SRPK1 co-immunoprecipitation from adult mouse testis lysate compared with control IgG

SRPK1 is a kinase that phosphorylates serine/arginine-rich proteins, including the SR family of splicing factors, and in the testis it also phosphorylates protamines, the small basic proteins that package sperm DNA. Soluble protein extracts from adult C57BL/6 mouse testes, with the tunica albuginea removed, were immunoprecipitated with an anti-SRPK1 antibody cross-linked to magnetic beads. Rabbit IgG isotype control beads served as the comparison, so proteins enriched in the SRPK1 precipitate are candidate SRPK1 partners.

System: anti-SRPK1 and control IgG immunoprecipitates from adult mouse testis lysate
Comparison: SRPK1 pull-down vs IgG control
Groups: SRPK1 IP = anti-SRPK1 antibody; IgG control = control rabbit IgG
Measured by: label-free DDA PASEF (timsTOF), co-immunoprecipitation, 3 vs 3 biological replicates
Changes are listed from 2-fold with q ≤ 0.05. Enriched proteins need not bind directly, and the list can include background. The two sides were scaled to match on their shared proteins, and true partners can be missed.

Of 647 proteins tested, 21 were enriched.

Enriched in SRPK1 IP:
Gene,Name,Fold,Consistent replicates
Srpk1,SRSF protein kinase 1,170×,3/3
G3bp1,Ras GTPase-activating protein-binding protein 1,13×,2/2
Hnrnpab,Heterogeneous nuclear ribonucleoprotein A/B,9.7×,3/3
Ilf3,Interleukin enhancer-binding factor 3,9×,3/3
Hnrnpa0,Heterogeneous nuclear ribonucleoprotein A0,8.5×,3/3
Alyref,THO complex subunit 4,7.5×,3/3
Hnrnpd,Heterogeneous nuclear ribonucleoprotein D0,7.5×,3/3
Strap,Serine-threonine kinase receptor-associated protein,6.9×,3/3
Hnrnpc,Heterogeneous nuclear ribonucleoproteins C1/C2,5.9×,3/3
Ilf2,Interleukin enhancer-binding factor 2,5.8×,3/3
G3bp2,Ras GTPase-activating protein-binding protein 2,5.5×,3/3
Hnrnpa2b1,Heterogeneous nuclear ribonucleoproteins A2/B1,4.7×,3/3
Rplp0,Large ribosomal subunit protein uL10,4.6×,3/3
Ptbp1,Polypyrimidine tract-binding protein 1,4.4×,3/3
Srsf1,Serine/arginine-rich splicing factor 1,4.2×,3/3
Prpf6,Pre-mRNA-processing factor 6,4.2×,3/3
Rpl10a,Large ribosomal subunit protein uL1,4×,3/3
Thrap3,Thyroid hormone receptor-associated protein 3,3.9×,3/3
Snrnp40,U5 small nuclear ribonucleoprotein 40 kDa protein,3.3×,3/3
Hnrnpa3,Heterogeneous nuclear ribonucleoprotein A3,3.1×,3/3
H1-1,Histone H1.1,2.8×,3/3

Apart from the bait, the enriched proteins are mostly RNA-binding proteins: several heterogeneous nuclear ribonucleoproteins, the canonical SRPK1 substrate SRSF1, the spliceosome components PRPF6 and SNRNP40, THRAP3, ALYREF, ILF2/ILF3 and the stress-granule proteins G3BP1 and G3BP2. Co-immunoprecipitation does not separate direct binders from proteins carried along in larger RNA-protein complexes, and the ribosomal proteins in the list may have been pulled down this way.